Myl11 Myosin regulatory light chain 11 in Mus musculus

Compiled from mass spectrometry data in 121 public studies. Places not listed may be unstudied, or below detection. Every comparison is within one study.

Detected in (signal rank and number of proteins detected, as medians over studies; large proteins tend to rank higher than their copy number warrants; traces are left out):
flexor digitorum brevis muscle — no. 3 of 1700 (1 study)
extensor digitorum longus muscle — no. 6 of 3400 (2 studies, 5 to 7)
skeletal muscle — no. 8 of 2900 (12 studies, middle half 3 to 14)
tibialis anterior muscle — no. 8 of 1900 (2 studies, 5 to 10)
rectus femoris muscle — no. 11 of 2700 (1 study)
skeletal muscle fibers — no. 9 of 1500 (3 studies, 4 to 46)
soleus muscle — no. 12 of 2500 (8 studies, middle half 8 to 22)
muscle-tendon junction — no. 15 of 3400 (1 study)
C2C12 myotubes — no. 20 of 5300 (2 studies, 3 to 38)
triceps brachii muscle — no. 15 of 2000 (1 study)
quadriceps muscle — no. 20 of 2600 (2 studies, 14 to 26)
tendon — no. 25 of 3600 (1 study)
muscle — no. 20 of 2200 (2 studies, 12 to 28)
back skin — no. 39 of 3600 (1 study)
pelvis — no. 78 of 6100 (1 study)
forepaw — no. 63 of 3500 (1 study)
neuroblastoma tumor — no. 100 of 8200 (2 studies, 51 to 150)
ear dermis — no. 52 of 2000 (1 study)
forearm bone — no. 130 of 6400 (1 study)
peripheral nerve — no. 95 of 2900 (1 study)
bone marrow — no. 100 of 2600 (3 studies, 100 to 120)
prostate — no. 140 of 3100 (2 studies, 42 to 250)
humerus — no. 49 of 240 (1 study)
skin — no. 160 of 2600 (3 studies, 21 to 400)
peritoneal exudate cells — no. 240 of 4700 (1 study)
brown adipose tissue — no. 310 of 4000 (10 studies, middle half 170 to 1200)
primary myoblasts — no. 410 of 5000 (2 studies, 250 to 570)
cochlea — no. 210 of 1300 (1 study)
skeletal muscle endothelial cells — no. 170 of 810 (1 study)
sciatic nerve — no. 420 of 4500 (3 studies, 98 to 2500)
feces (microbial community with Mus musculus) — no. 66 of 100 (1 study)
tail tendon — no. 350 of 2300 (1 study)
femur — no. 530 of 3700 (2 studies, 200 to 860)
lineage-negative bone marrow cells — no. 640 of 4000 (1 study)
aorta — no. 610 of 2800 (2 studies, 210 to 1000)
subcutaneous white adipose tissue — no. 950 of 6100 (3 studies, 270 to 1100)
urine — no. 580 of 2000 (1 study)
muscle stem cells — no. 1000 of 5900 (2 studies, 410 to 1600)
colon (Mus musculus with Citrobacter rodentium) — no. 910 of 4700 (1 study)
AML cells — no. 1000 of 5600 (1 study)
bone marrow pro/pre-B cells — no. 1200 of 4200 (1 study)
peritoneal mast cells — no. 1300 of 4700 (1 study)
left ventricle — no. 1300 of 4800 (3 studies, 960 to 3800)
cerebrospinal fluid — no. 890 of 1800 (1 study)
sublingual gland — no. 1300 of 3900 (1 study)
mammary xenograft tumor (Homo sapiens with Mus musculus) — no. 1900 of 8100 (1 study)
bone marrow neutrophils — no. 1400 of 3700 (2 studies, 340 to 2400)
adipose tissue — no. 1800 of 6500 (1 study)
right ventricle — no. 1400 of 3500 (2 studies, 1200 to 1600)
submandibular gland — no. 1600 of 3900 (1 study)
circle of Willis — no. 1900 of 4000 (1 study)
preMegE bone marrow progenitors — no. 2100 of 4200 (1 study)
embryo head — no. 2800 of 7400 (1 study)
muscle satellite cells — no. 1800 of 2700 (1 study)
glomerulus — no. 2200 of 4000 (1 study)
lung neutrophils — no. 2200 of 3800 (1 study)
spinal cord — no. 3000 of 5400 (2 studies, 1500 to 4400)
thymus — no. 3600 of 7900 (2 studies, 2700 to 4500)
neural retina — no. 3000 of 5300 (1 study)
cerebral cortex — no. 3200 of 5200 (2 studies, 2200 to 4200)
brain — no. 4300 of 9400 (3 studies, 4300 to 6400)
T cells — no. 3900 of 6100 (1 study)
tenocytes — no. 3900 of 6200 (1 study)
stomach — no. 4800 of 7700 (1 study)
brain endothelial cells — no. 4800 of 7200 (1 study)
kidney — no. 5400 of 8700 (2 studies, 4200 to 6700)

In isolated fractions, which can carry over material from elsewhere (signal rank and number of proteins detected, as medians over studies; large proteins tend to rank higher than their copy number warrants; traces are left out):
skeletal muscle, myofibrillar fraction — no. 6 of 1100 (1 study)
lung, nuclear extract — no. 70 of 7400 (1 study)
skeletal muscle, cytosol — no. 35 of 1500 (1 study)
tail tendon, soluble fraction — no. 76 of 2600 (1 study)
tail tendon, high salt/SDS extract — no. 61 of 1100 (1 study)
gastrocnemius muscle, soluble fraction — no. 200 of 4300 (1 study)
skeletal muscle, integral membranes — no. 120 of 1100 (1 study)
bone marrow, membranes — no. 530 of 8500 (1 study)
skeletal muscle, mitochondria — no. 150 of 610 (2 studies, 51 to 250)
C2C12 myotubes, culture medium — no. 240 of 1200 (1 study)
liver, membranes — no. 580 of 3500 (1 study)
blood plasma, extracellular vesicles — no. 430 of 1500 (1 study)
primary myoblasts, cytoplasm — no. 1100 of 3800 (1 study)

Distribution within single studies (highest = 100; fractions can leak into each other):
skeletal muscle 100, heart 5, liver 5, kidney 5, down to spleen 4
skeletal muscle 100, subcutaneous white adipose tissue 1, bone marrow 1, heart 1, down to brain 1

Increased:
conditioned serum-free medium of differentiated C2C12 myotubes | insulin (10 nM, 6 h) vs untreated | 1.7x (n=5)
kidney of male mice | ischemia-reperfusion injury vs sham, both on control diet | quantified only in IRI control diet (n=3)
kidney of male mice | ischemia-reperfusion injury vs sham, both on methionine-deprived diet | quantified only in IRI Met-deprived (n=3)
primary myoblasts isolated from mouse gastrocnemius muscle and expanded in culture | ERK inhibitor (24 h) vs DMSO | 11x (n=3)

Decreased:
primary B cells from mouse lymph nodes | activated vs naive | quantified only in Naive (n=3)
CD19+ B cells sorted from lymph nodes of adult C57BL/6 mice | LPS and IL-4 (24 h) vs naive | 3.9x (n=3)
B cells purified from lymph nodes of adult C57BL/6 mice | anti-IgM (40 h) vs naive | quantified only in naive (n=3)
B cells purified from lymph nodes of adult C57BL/6 mice | anti-IgM + anti-CD40 (40 h) vs naive | quantified only in naive (n=3)
B cells purified from lymph nodes of adult C57BL/6 mice | anti-IgM + anti-CD40 + IL-4 (40 h) vs naive | quantified only in naive (n=3)
membrane fraction of bone marrow cells from INR leukemic mice cultured ex vivo | methyl beta-cyclodextrin (6 h) vs vehicle | 1.8x (n=3)
C2C12 mouse myotubes | T-cadherin siRNA vs control siRNA | 1.5x (n=4)
C2C12 mouse myotubes | sorafenib vs DMSO | 3.5x (n=3)

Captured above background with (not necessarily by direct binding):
streptavidin pull-downs of V5-FZD4-BioID from mouse bEnd.3 brain endothelial cells vs streptavidin pull-downs of GFP-BioID from mouse bEnd.3 brain endothelial cells | FZD4-BioID pull-down vs GFP-BioID pull-down | quantified only in FZD4 bait (n=2)
streptavidin pull-downs with biotinylated RNA oligonucleotides from lysate of mouse NSC-34 cells | Biotin-pd7SK pull-down vs scrambled Biotin-scr control | quantified only in 7SK pull-down (n=3)

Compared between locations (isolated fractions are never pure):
Mus musculus | heart vs skeletal muscle | 16x lower (n=4)
Mus musculus nuclear extract | kidney vs liver, ZT10 | quantified only in Liver ZT10 (n=3)
Mus musculus | sorted mast cells vs total peritoneal exudate cells | 2.8x lower (n=6)
myosin-heavy-chain-immunolabeled, laser-microdissected skeletal muscle fibers from soleus and tibialis anterior of wild-type mice | type IIa vs type I fibers | 2x higher (n=13)
myosin-heavy-chain-immunolabeled, laser-microdissected skeletal muscle fibers from soleus and tibialis anterior of wild-type mice | type IIb vs type I fibers | 3.3x higher (n=15)
myosin-heavy-chain-immunolabeled, laser-microdissected skeletal muscle fibers from soleus and tibialis anterior of wild-type mice | type IIx vs type I fibers | 2.3x higher (n=13)
single skeletal muscle fibres from mice | fast-twitch vs slow-twitch fibres, wild type | 33x higher (n=4)

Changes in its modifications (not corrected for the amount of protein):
K105 ubiquitylation (GlyGly on lysine) (P97457): tibialis anterior muscle of adult C57BL/6 mice electroporated with plasmid | MuRF1 overexpression vs empty vector control | 2.6x higher (n=4)
K112 ubiquitylation (GlyGly on lysine) (P97457): tibialis anterior muscle of adult C57BL/6 mice electroporated with plasmid | MuRF1 overexpression vs empty vector control | 3x higher (n=4)
K92 ubiquitylation (GlyGly on lysine) (P97457): tibialis anterior muscle of adult C57BL/6 mice electroporated with plasmid | MuRF1 overexpression vs empty vector control | 2.3x higher (n=4)